# Danio rerio nop16 – Nucleolar protein 16

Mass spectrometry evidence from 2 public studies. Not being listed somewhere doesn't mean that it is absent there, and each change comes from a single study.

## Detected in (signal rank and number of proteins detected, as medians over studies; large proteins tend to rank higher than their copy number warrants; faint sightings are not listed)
- embryo [no. 4500 of 7700 (1 study)]
- PAC2 cells [no. 4100 of 6400 (1 study)]

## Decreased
- zebrafish PAC2 embryonic cell line cultured cells; day 28 (late stationary phase) vs day 4 (early exponential phase): 1.9-fold (n=3)
- zebrafish PAC2 embryonic cell line cultured cells; day 18 (early stationary phase) vs day 7 (mid-exponential phase): 2.9-fold (n=3)